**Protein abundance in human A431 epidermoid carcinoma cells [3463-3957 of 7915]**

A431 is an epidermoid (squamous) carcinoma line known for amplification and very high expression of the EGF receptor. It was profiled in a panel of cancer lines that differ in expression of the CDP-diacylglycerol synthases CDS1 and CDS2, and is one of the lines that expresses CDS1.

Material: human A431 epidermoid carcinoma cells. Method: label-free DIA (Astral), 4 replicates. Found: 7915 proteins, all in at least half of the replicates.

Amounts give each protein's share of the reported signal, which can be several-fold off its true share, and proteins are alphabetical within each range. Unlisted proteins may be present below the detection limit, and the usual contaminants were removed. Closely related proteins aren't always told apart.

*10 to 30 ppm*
gene,protein_name
ABCC1,Multidrug resistance-associated protein 1
ABRAXAS2,BRISC complex subunit Abraxas 2
ACAA1,"3-ketoacyl-CoA thiolase, peroxisomal"
ACSL1,Long-chain-fatty-acid--CoA ligase 1
ACTR1B,Beta-centractin
AFG2A,ATPase family gene 2 protein homolog A
AGPAT5,1-acyl-sn-glycerol-3-phosphate acyltransferase epsilon
AKAP13,A-kinase anchor protein 13
AKAP17A,A-kinase anchor protein 17A
AKAP8L,A-kinase anchor protein 8-like
AKAP9,A-kinase anchor protein 9
ALDH5A1,"Succinate-semialdehyde dehydrogenase, mitochondrial"
ALG5,Dolichyl-phosphate beta-glucosyltransferase
ALG8,"Dolichyl pyrophosphate Glc1Man9GlcNAc2 alpha-1,3-glucosyltransferase"
AMFR,E3 ubiquitin-protein ligase AMFR
ANAPC10,Anaphase-promoting complex subunit 10
ANKHD1,Ankyrin repeat and KH domain-containing protein 1
APC,Adenomatous polyposis coli protein
APIP,Methylthioribulose-1-phosphate dehydratase
APLP2,Amyloid beta precursor like protein 2
APOO,MICOS complex subunit MIC26
APOOL,MICOS complex subunit MIC27
ARFGEF1,Brefeldin A-inhibited guanine nucleotide-exchange protein 1
ARHGAP17,Rho GTPase-activating protein 17
ARHGAP35,Rho GTPase-activating protein 35
ARMC1,Armadillo repeat-containing protein 1
ARPIN,Arpin
ASAH1,Acid ceramidase
ATAD2,ATPase family AAA domain-containing protein 2
ATG7,Ubiquitin-like modifier-activating enzyme ATG7
ATL2,Atlastin-2
ATR,Serine/threonine-protein kinase ATR
ATRAID,All-trans retinoic acid-induced differentiation factor
ATRN,Attractin
ATXN3,Ataxin-3
AVL9,Late secretory pathway protein AVL9 homolog
BET1L,BET1-like protein
BMI1,Polycomb complex protein BMI-1
BNIP1,Vesicle transport protein SEC20
BRAT1,Integrator complex assembly factor BRAT1
BRD2,Bromodomain-containing protein 2
BRD3,Bromodomain-containing protein 3
BUB1B,Mitotic checkpoint serine/threonine-protein kinase BUB1 beta
C1D,Nuclear nucleic acid-binding protein C1D
CACHD1,VWFA and cache domain-containing protein 1
CADM4,Cell adhesion molecule 4
CASK,Peripheral plasma membrane protein CASK
CCDC134,Coiled-coil domain-containing protein 134
CCNDBP1,Cyclin-D1-binding protein 1
CCS,Copper chaperone for superoxide dismutase
CCZ1B/CCZ1,Vacuolar fusion protein CCZ1 homolog B
CD320,CD320 antigen
CDAN1,Codanin-1
CDC16,Cell division cycle protein 16 homolog
CDC20,Cell division cycle protein 20 homolog
CDC42EP1,Cdc42 effector protein 1
CDC42EP4,Cdc42 effector protein 4
CDCP1,CUB domain-containing protein 1
CEP170,Centrosomal protein of 170 kDa
CEP70,Centrosomal protein of 70 kDa
CERT1,Ceramide transfer protein
CHCHD6,MICOS complex subunit MIC25
CHD1,Chromodomain-helicase-DNA-binding protein 1
CHID1,Chitinase domain-containing protein 1
CHST14,Carbohydrate sulfotransferase 14
CKS1B,Cyclin-dependent kinases regulatory subunit 1
CLASP1,CLIP-associating protein 1
CLMN,Calmin
CLPB,Mitochondrial disaggregase
CMTR1,Cap-specific mRNA (nucleoside-2'-O-)-methyltransferase 1
CNOT2,CCR4-NOT transcription complex subunit 2
CNOT9,CCR4-NOT transcription complex subunit 9
COG7,Conserved oligomeric Golgi complex subunit 7
COG8,Conserved oligomeric Golgi complex subunit 8
COMMD7,COMM domain-containing protein 7
COMMD9,COMM domain-containing protein 9
COQ5,"2-methoxy-6-polyprenyl-1,4-benzoquinol methylase, mitochondrial"
CPSF4,Cleavage and polyadenylation specificity factor subunit 4
CRACR2A,EF-hand calcium-binding domain-containing protein 4B
CRYBG3,Very large A-kinase anchor protein
CRYZ,Quinone oxidoreductase
CTCF,Transcriptional repressor CTCF
CTDSPL2,CTD small phosphatase-like protein 2
CUTA,Protein CutA
CUTC,Copper homeostasis protein cutC homolog
CUX1,Homeobox protein cut-like 1
CUX2,Homeobox protein cut-like 2
CWC27,Spliceosome-associated protein CWC27 homolog
CYB561D2,Transmembrane reductase CYB561D2
DCAF1,DDB1- and CUL4-associated factor 1
DCAF7,DDB1- and CUL4-associated factor 7
DCP1A,mRNA-decapping enzyme 1A
DCTN4,Dynactin subunit 4
DCTN6,Dynactin subunit 6
DDA1,DET1- and DDB1-associated protein 1
DDB2,DNA damage-binding protein 2
DDR1,Epithelial discoidin domain-containing receptor 1
DDX55,ATP-dependent RNA helicase DDX55
DEF6,Differentially expressed in FDCP 6 homolog
DERPC,Decreased expression in renal and prostate cancer protein
DHODH,"Dihydroorotate dehydrogenase (quinone), mitochondrial"
DHRS1,Dehydrogenase/reductase SDR family member 1
DHRS4L1/DHRS4,Putative dehydrogenase/reductase SDR family member 4-like 1
DHRS7B,Dehydrogenase/reductase SDR family member 7B
DHX33,ATP-dependent RNA helicase DHX33
DIAPH3,Protein diaphanous homolog 3
DIDO1,Death-inducer obliterator 1
DLGAP5,Disks large-associated protein 5
DMAP1,DNA methyltransferase 1-associated protein 1
DOHH,Deoxyhypusine hydroxylase
DPF2,Zinc finger protein ubi-d4
DYNLRB1,Dynein light chain roadblock-type 1
ECD,Protein ecdysoneless homolog
ECE1,Endothelin-converting enzyme 1
ECSIT,"Evolutionarily conserved signaling intermediate in Toll pathway, mitochondrial"
ECT2,Protein ECT2
EEF2K,Eukaryotic elongation factor 2 kinase
EFL1,Elongation factor-like GTPase 1
EHBP1,EH domain-binding protein 1
EHBP1L1,EH domain-binding protein 1-like protein 1
EIF2AK1,Eukaryotic translation initiation factor 2-alpha kinase 1
EIPR1,EARP and GARP complex-interacting protein 1
ELAC2,Zinc phosphodiesterase ELAC protein 2
ELMO3,Engulfment and cell motility protein 3
ELP1,Elongator complex protein 1
EPN1,Epsin-1
EPS15,Epidermal growth factor receptor substrate 15
ERCC2,General transcription and DNA repair factor IIH helicase subunit XPD
ERCC6L,DNA excision repair protein ERCC-6-like
ERGIC3,Endoplasmic reticulum-Golgi intermediate compartment protein 3
ERLEC1,Endoplasmic reticulum lectin 1
ESRP2,Epithelial splicing regulatory protein 2
ESRRA,Steroid hormone receptor ERR1
EVPL,Envoplakin
EXOC5,Exocyst complex component 5
EXOC7,Exocyst complex component 7
EXTL2,Exostosin-like 2
FADS3,Fatty acid desaturase 3
FAM107B,Protein FAM107B
FAM32A,Protein FAM32A
FAM76A,Protein FAM76A
FAM83B,Protein FAM83B
FAM83D,Protein FAM83D
FBXO3,F-box only protein 3
FBXO7,F-box only protein 7
FERMT1,Fermitin family homolog 1
FHOD1,FH1/FH2 domain-containing protein 1
FIS1,Mitochondrial fission 1 protein
FMNL1,Formin-like protein 1
FN3KRP,Ketosamine-3-kinase
FNBP1L,Formin-binding protein 1-like
FNTB,Protein farnesyltransferase subunit beta
FOXK2,Forkhead box protein K2
FSTL1,Follistatin-related protein 1
FTO,Alpha-ketoglutarate-dependent dioxygenase FTO
FTSJ1,tRNA (cytidine(32)/guanosine(34)-2'-O)-methyltransferase
FUCA1,Tissue alpha-L-fucosidase
FYTTD1,UAP56-interacting factor
GALNT2,Polypeptide N-acetylgalactosaminyltransferase 2
GCC1,GRIP and coiled-coil domain-containing protein 1
GCDH,"Glutaryl-CoA dehydrogenase, mitochondrial"
GDAP2,Ganglioside-induced differentiation-associated protein 2
GDPD3,Lysophospholipase D GDPD3
GEMIN6,Gem-associated protein 6
GGA2,ADP-ribosylation factor-binding protein GGA2
GIT2,ARF GTPase-activating protein GIT2
GLUL,Glutamine synthetase
GNB1L,Guanine nucleotide-binding protein subunit beta-like protein 1
GOLGA3,Golgin subfamily A member 3
GOLGA7,Golgin subfamily A member 7
GPR107,Protein GPR107
GRB7,Growth factor receptor-bound protein 7
GRHL2,Grainyhead-like protein 2 homolog
GTF2H3,General transcription factor IIH subunit 3
GTPBP6,Putative GTP-binding protein 6
GUK1,Guanylate kinase
H6PD,GDH/6PGL endoplasmic bifunctional protein
HAUS4,HAUS augmin-like complex subunit 4
HAX1,HCLS1-associated protein X-1
HGH1,Protein HGH1 homolog
HIKESHI,Protein Hikeshi
HIP1,Huntingtin-interacting protein 1
HLA-E,"HLA class I histocompatibility antigen, alpha chain E"
HMGN3,High mobility group nucleosome-binding domain-containing protein 3
HMMR,Hyaluronan mediated motility receptor
HOOK3,Protein Hook homolog 3
HPF1,Histone PARylation factor 1
HSPA2,Heat shock-related 70 kDa protein 2
IFT27,Intraflagellar transport protein 27 homolog
IKBKG,NF-kappa-B essential modulator
INTS11,Integrator complex subunit 11
INTS12,Integrator complex subunit 12
INTS13,Integrator complex subunit 13
IQGAP2,Ras GTPase-activating-like protein IQGAP2
IQGAP3,Ras GTPase-activating-like protein IQGAP3
ITPK1,Inositol-tetrakisphosphate 1-kinase
ITPR3,"Inositol 1,4,5-trisphosphate-gated calcium channel ITPR3"
ITSN2,Intersectin-2
KCT2,Keratinocyte-associated transmembrane protein 2
KDM2A,Lysine-specific demethylase 2A
KIAA1143,Uncharacterized protein KIAA1143
KIDINS220,Kinase D-interacting substrate of 220 kDa
KIF22,Kinesin-like protein KIF22
KIF3A,Kinesin-like protein KIF3A
KIN,DNA/RNA-binding protein KIN17
KNOP1,Lysine-rich nucleolar protein 1
KRI1,Protein KRI1 homolog
KTI12,Protein KTI12 homolog
LAMTOR1,Ragulator complex protein LAMTOR1
LAMTOR5,Ragulator complex protein LAMTOR5
LARS2,"Leucine--tRNA ligase, mitochondrial"
LDLR,Low-density lipoprotein receptor
LEMD2,LEM domain-containing protein 2
LHPP,Phospholysine phosphohistidine inorganic pyrophosphate phosphatase
LPCAT3,Lysophospholipid acyltransferase 5
LRRC57,Leucine-rich repeat-containing protein 57
LRRC7,Leucine-rich repeat-containing protein 7
LRRC8D,Volume-regulated anion channel subunit LRRC8D
LY6K,Lymphocyte antigen 6K
LYRM4,LYR motif-containing protein 4
MAGEA9,Melanoma-associated antigen 9
MAN1A2,"Mannosyl-oligosaccharide 1,2-alpha-mannosidase IB"
MAP3K2,Mitogen-activated protein kinase kinase kinase 2
MAP3K7,Mitogen-activated protein kinase kinase kinase 7
MARK2,Serine/threonine-protein kinase MARK2
MAZ,Myc-associated zinc finger protein
MBD4,Methyl-CpG-binding domain protein 4
MBP,Myelin basic protein
MCM3AP,Germinal-center associated nuclear protein
MCUR1,Mitochondrial calcium uniporter regulator 1
MDN1,Midasin
MECR,"Enoyl-[acyl-carrier-protein] reductase, mitochondrial"
MED1,Mediator of RNA polymerase II transcription subunit 1
METTL14,N(6)-adenosine-methyltransferase non-catalytic subunit METTL14
METTL26,Methyltransferase-like 26
METTL3,N(6)-adenosine-methyltransferase catalytic subunit METTL3
MFF,Mitochondrial fission factor
MGAT1,"Alpha-1,3-mannosyl-glycoprotein 2-beta-N-acetylglucosaminyltransferase"
MGMT,Methylated-DNA--protein-cysteine methyltransferase
MIEN1,Migration and invasion enhancer 1
MINPP1,Multiple inositol polyphosphate phosphatase 1
MKRN2,E3 ubiquitin-protein ligase makorin-2
MLH1,DNA mismatch repair protein Mlh1
MLLT11,Protein AF1q
MMTAG2,Multiple myeloma tumor-associated protein 2
MPC2,Mitochondrial pyruvate carrier 2
MPZL1,Myelin protein zero-like protein 1
MRM3,"rRNA methyltransferase 3, mitochondrial"
MRPL32,Large ribosomal subunit protein bL32m
MRPL33,Large ribosomal subunit protein bL33m
MRPL34,Large ribosomal subunit protein bL34m
MRPS25,Small ribosomal subunit protein mS25
MRRF,"Ribosome-recycling factor, mitochondrial"
MTF2,Metal-response element-binding transcription factor 2
MTG1,Mitochondrial ribosome-associated GTPase 1
MTIF2,"Translation initiation factor IF-2, mitochondrial"
MTMR1,Phosphatidylinositol-3-phosphate phosphatase MTMR1
NADK2,"NAD kinase 2, mitochondrial"
NBAS,NBAS subunit of NRZ tethering complex
NCAPD3,Condensin-2 complex subunit D3
NCDN,Neurochondrin
NDUFAF7,"Protein arginine methyltransferase NDUFAF7, mitochondrial"
NECTIN2,Nectin-2
NELFA,Negative elongation factor A
NEPRO,Nucleolus and neural progenitor protein
NF1,Neurofibromin
NFIC,Nuclear factor 1 C-type
NGLY1,Peptide-N(4)-(N-acetyl-beta-glucosaminyl)asparagine amidase
NHSL3,NHS-like protein 3
NIF3L1,NIF3-like protein 1
NIT1,Deaminated glutathione amidase
NMRAL1,NmrA-like family domain-containing protein 1
NOA1,Nitric oxide-associated protein 1
NOM1,Nucleolar MIF4G domain-containing protein 1
NOS1AP,Carboxyl-terminal PDZ ligand of neuronal nitric oxide synthase protein
NR2C1,Nuclear receptor subfamily 2 group C member 1
NR2F2/NR2F1,COUP transcription factor 2
NSD3,Histone-lysine N-methyltransferase NSD3
NSMCE2,E3 SUMO-protein ligase NSE2
NTAQ1,Protein N-terminal glutamine amidohydrolase
NTMT1,N-terminal Xaa-Pro-Lys N-methyltransferase 1
NUDT12,NAD-capped RNA hydrolase NUDT12
NUDT15,Nucleotide triphosphate diphosphatase NUDT15
NUDT16,U8 snoRNA-decapping enzyme
NUDT3,Diphosphoinositol polyphosphate phosphohydrolase 1
NUDT4/NUDT4B,Diphosphoinositol polyphosphate phosphohydrolase 2
NUP188,Nucleoporin NUP188
OARD1,ADP-ribose glycohydrolase OARD1
OPTN,Optineurin
ORC2,Origin recognition complex subunit 2
ORC4,Origin recognition complex subunit 4
ORC5,Origin recognition complex subunit 5
OSGEP,tRNA N6-adenosine threonylcarbamoyltransferase
OVOS1,Ovostatin homolog 1
PAK1,Serine/threonine-protein kinase PAK 1
PALS2,Protein PALS2
PANK4,4'-phosphopantetheine phosphatase
PAXX,Protein PAXX
PCF11,Pre-mRNA cleavage complex 2 protein Pcf11
PCM1,Pericentriolar material 1 protein
PDHX,"Pyruvate dehydrogenase protein X component, mitochondrial"
PDLIM2,PDZ and LIM domain protein 2
PDPR,"Pyruvate dehydrogenase phosphatase regulatory subunit, mitochondrial"
PEX16,Peroxisomal membrane protein PEX16
PEX6,Peroxisomal ATPase PEX6
PFDN5,Prefoldin subunit 5
PGGT1B,Geranylgeranyl transferase type-1 subunit beta
PHF14,PHD finger protein 14
PHF3,PHD finger protein 3
PHF8,Histone lysine demethylase PHF8
PHKB,Phosphorylase b kinase regulatory subunit beta
PHPT1,14 kDa phosphohistidine phosphatase
PIK3R4,Phosphoinositide 3-kinase regulatory subunit 4
PKLR,Pyruvate kinase PKLR
PLEKHF1,Pleckstrin homology domain-containing family F member 1
POGLUT1,Protein O-glucosyltransferase 1
POLE,DNA polymerase epsilon catalytic subunit A
POP4,Ribonuclease P protein subunit p29
PPOX,Protoporphyrinogen oxidase
PPP1R21,Protein phosphatase 1 regulatory subunit 21
PPP1R9B,Neurabin-2
PPP2R5A,Serine/threonine-protein phosphatase 2A 56 kDa regulatory subunit alpha isoform
PPP2R5C,Serine/threonine-protein phosphatase 2A 56 kDa regulatory subunit gamma isoform
PPP2R5E,Serine/threonine-protein phosphatase 2A 56 kDa regulatory subunit epsilon isoform
PPP4R2,Serine/threonine-protein phosphatase 4 regulatory subunit 2
PPWD1,Peptidylprolyl isomerase domain and WD repeat-containing protein 1
PRC1,Protein regulator of cytokinesis 1
PREPL,Prolyl endopeptidase-like
PRKACG,cAMP-dependent protein kinase catalytic subunit gamma
PRMT6,Protein arginine N-methyltransferase 6
PRORP,Mitochondrial ribonuclease P catalytic subunit
PRPSAP2,Phosphoribosyl pyrophosphate synthase-associated protein 2
PSTPIP2,Proline-serine-threonine phosphatase-interacting protein 2
PTGES,Prostaglandin E synthase
PTGS1,Prostaglandin G/H synthase 1
PTPN12,Tyrosine-protein phosphatase non-receptor type 12
PTPN6,Tyrosine-protein phosphatase non-receptor type 6
PTPRF,Receptor-type tyrosine-protein phosphatase F
PTRHD1,Putative peptidyl-tRNA hydrolase PTRHD1
Q6ZSR9,Uncharacterized protein FLJ45252
RAB11FIP5,Rab11 family-interacting protein 5
RAB23,Ras-related protein Rab-23
RAB38,Ras-related protein Rab-38
RAB5B,Ras-related protein Rab-5B
RABEP2,Rab GTPase-binding effector protein 2
RABGAP1,Rab GTPase-activating protein 1
RALB,Ras-related protein Ral-B
RALBP1,RalA-binding protein 1
RASAL2,Ras GTPase-activating protein nGAP
RBBP5,Retinoblastoma-binding protein 5
RBM47,RNA-binding protein 47
RBMX2,"RNA-binding motif protein, X-linked 2"
RETREG3,Reticulophagy regulator 3
RFT1,Man(5)GlcNAc(2)-PP-dolichol translocation protein RFT1
RHOT2,Mitochondrial Rho GTPase 2
RICTOR,Rapamycin-insensitive companion of mTOR
RING1,E3 ubiquitin-protein ligase RING1
RMC1,Regulator of MON1-CCZ1 complex
RNASEH2A,Ribonuclease H2 subunit A
RNASEH2B,Ribonuclease H2 subunit B
RNF113A,E3 ubiquitin-protein ligase RNF113A
RPAP3,RNA polymerase II-associated protein 3
RPRD2,Regulation of nuclear pre-mRNA domain-containing protein 2
RPS19BP1,Active regulator of SIRT1
RPS6KB1,Ribosomal protein S6 kinase beta-1
RSF1,Remodeling and spacing factor 1
RSL24D1,Probable ribosome biogenesis protein RLP24
RWDD1,RWD domain-containing protein 1
SAMD9,Sterile alpha motif domain-containing protein 9
SARG,Specifically androgen-regulated gene protein
SARS2,"Serine--tRNA ligase, mitochondrial"
SCAF1,"Splicing factor, arginine/serine-rich 19"
SCAF8,SR-related and CTD-associated factor 8
SCCPDH,Saccharopine dehydrogenase-like oxidoreductase
SCD5,Stearoyl-CoA desaturase 5
SCFD2,Sec1 family domain-containing protein 2
SCO2,"Protein SCO2 homolog, mitochondrial"
SCRN2,Secernin-2
SDE2,Splicing regulator SDE2
SEC24A,Protein transport protein Sec24A
SEC24D,Protein transport protein Sec24D
SERPINB8,Serpin B8
SH2D4A,SH2 domain-containing protein 4A
SKIC2,Superkiller complex protein 2
SLC30A9,"Proton-coupled zinc antiporter SLC30A9, mitochondrial"
SLC31A1,High affinity copper uptake protein 1
SLC33A1,Acetyl-coenzyme A transporter 1
SLFN5,Schlafen family member 5
SMAD4,Mothers against decapentaplegic homolog 4
SMAD5/SMAD1,Mothers against decapentaplegic homolog 5
SMG8,Nonsense-mediated mRNA decay factor SMG8
SMIM12,Small integral membrane protein 12
SMN1,Survival motor neuron protein
SNIP1,Smad nuclear-interacting protein 1
SNX27,Sorting nexin-27
SORT1,Sortilin
SP1,Transcription factor Sp1
SPAG1,Sperm-associated antigen 1
SPAG9,C-Jun-amino-terminal kinase-interacting protein 4
SPAST,Spastin
SPECC1,Cytospin-B
SPOUT1,28S rRNA (uridine-N(3))-methyltransferase
SREK1,Splicing regulatory glutamine/lysine-rich protein 1
SRFBP1,Serum response factor-binding protein 1
SRGAP2,SLIT-ROBO Rho GTPase-activating protein 2
STAG1,Cohesin subunit SA-1
STAM2,Signal transducing adapter molecule 2
STK38,Serine/threonine-protein kinase 38
STK39,STE20/SPS1-related proline-alanine-rich protein kinase
STOM,Stomatin
STRN4,Striatin-4
STX3,Syntaxin-3
SUGP1,SURP and G-patch domain-containing protein 1
SUZ12,Polycomb protein SUZ12
SYK,Tyrosine-protein kinase SYK
TAB1,TGF-beta-activated kinase 1 and MAP3K7-binding protein 1
TAF10,Transcription initiation factor TFIID subunit 10
TAGLN,Transgelin
TAOK3,Serine/threonine-protein kinase TAO3
TAP1,Antigen peptide transporter 1
TAX1BP1,Tax1-binding protein 1
TBC1D10B,TBC1 domain family member 10B
TBC1D2,TBC1 domain family member 2A
TBC1D9B,TBC1 domain family member 9B
TBK1,Serine/threonine-protein kinase TBK1
TBP/TBPL2,TATA-box-binding protein
TERF2,Telomeric repeat-binding factor 2
THAP12,52 kDa repressor of the inhibitor of the protein kinase
TIMM17B,Mitochondrial import inner membrane translocase subunit Tim17-B
TIMM21,Mitochondrial import inner membrane translocase subunit Tim21
TKFC,Triokinase/FMN cyclase
TLCD4,TLC domain-containing protein 4
TM9SF1,Transmembrane 9 superfamily member 1
TMEM165,Putative divalent cation/proton antiporter TMEM165
TMEM30A,Cell cycle control protein 50A
TMEM87A,Transmembrane protein 87A
TMEM9,Proton-transporting V-type ATPase complex assembly regulator TMEM9
TOE1,Target of EGR1 protein 1
TOM1L1,TOM1-like protein 1
TP53RK,EKC/KEOPS complex subunit TP53RK
TRADD,Tumor necrosis factor receptor type 1-associated DEATH domain protein
TRAF7,E3 ubiquitin-protein ligase TRAF7
TRAPPC4,Trafficking protein particle complex subunit 4
TRAPPC8,Trafficking protein particle complex subunit 8
TRIM26,Tripartite motif-containing protein 26
TRIM56,E3 ubiquitin-protein ligase TRIM56
TRIP12,E3 ubiquitin-protein ligase TRIP12
TRMT11,tRNA (guanine(10)-N(2))-methyltransferase TRMT11
TRMT13,tRNA:m(4)X modification enzyme TRM13 homolog
TRMT1L,tRNA (guanine(27)-N(2))-dimethyltransferase
TRNT1,"CCA tRNA nucleotidyltransferase 1, mitochondrial"
TSEN34,tRNA-splicing endonuclease subunit Sen34
TTK,Dual specificity protein kinase TTK
TUBGCP3,Gamma-tubulin complex component 3
TUBGCP4,Gamma-tubulin complex component 4
TWSG1,Twisted gastrulation protein homolog 1
TXNL4A,Thioredoxin-like protein 4A
UBAC2,Ubiquitin-associated domain-containing protein 2
UBE2Q1,Ubiquitin-conjugating enzyme E2 Q1
UBE3C,Ubiquitin-protein ligase E3C
UBXN4,UBX domain-containing protein 4
UFSP2,Ufm1-specific protease 2
UQCC1,Ubiquinol-cytochrome c reductase complex assembly factor 1
URB1,Nucleolar pre-ribosomal-associated protein 1
URB2,Unhealthy ribosome biogenesis protein 2 homolog
USP33,Ubiquitin carboxyl-terminal hydrolase 33
UTP23,rRNA-processing protein UTP23 homolog
UTRN,Utrophin
VIRMA,Protein virilizer homolog
VKORC1,Vitamin K epoxide reductase complex subunit 1
VPS11,Vacuolar protein sorting-associated protein 11 homolog
VPS26B,Vacuolar protein sorting-associated protein 26B
VPS33A,Vacuolar protein sorting-associated protein 33A
VPS33B,Vacuolar protein sorting-associated protein 33B
VPS51,Vacuolar protein sorting-associated protein 51 homolog
WASH2P/WASH3P,WAS protein family homolog 2
WASHC3,WASH complex subunit 3
WDR33,pre-mRNA 3' end processing protein WDR33
WDR6,tRNA (34-2'-O)-methyltransferase regulator WDR6
WFIKKN2,"WAP, Kazal, immunoglobulin, Kunitz and NTR domain-containing protein 2"
XPO4,Exportin-4
YEATS2,YEATS domain-containing protein 2
YIF1A,Protein YIF1A
YIPF1,Protein YIPF1
YY1,Transcriptional repressor protein YY1
ZBTB8OS,Protein archease
ZC3H13,Zinc finger CCCH domain-containing protein 13
ZC3H4,Zinc finger CCCH domain-containing protein 4
ZC3HC1,Zinc finger C3HC-type protein 1
ZFYVE16,Zinc finger FYVE domain-containing protein 16
ZMYND8,MYND-type zinc finger-containing chromatin reader ZMYND8
ZNF148,Zinc finger protein 148
ZNF593,Zinc finger protein 593
ZNF598,E3 ubiquitin-protein ligase ZNF598
ZNF787,Zinc finger protein 787